Title: Ictidomys tridecemlineatus Voltage dependent anion channel 1 (VDAC1)

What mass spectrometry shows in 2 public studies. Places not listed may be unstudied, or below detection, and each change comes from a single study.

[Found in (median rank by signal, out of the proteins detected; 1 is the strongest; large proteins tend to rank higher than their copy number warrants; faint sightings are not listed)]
- skeletal muscle fibers	no. 59 of 2600 (1 study)

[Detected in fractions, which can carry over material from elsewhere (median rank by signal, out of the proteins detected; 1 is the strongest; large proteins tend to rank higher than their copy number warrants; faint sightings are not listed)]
- heart, organelle-enriched fraction	no. 9 of 110 (1 study)
- quadriceps muscle, organelle-enriched fraction	no. 17 of 78 (1 study)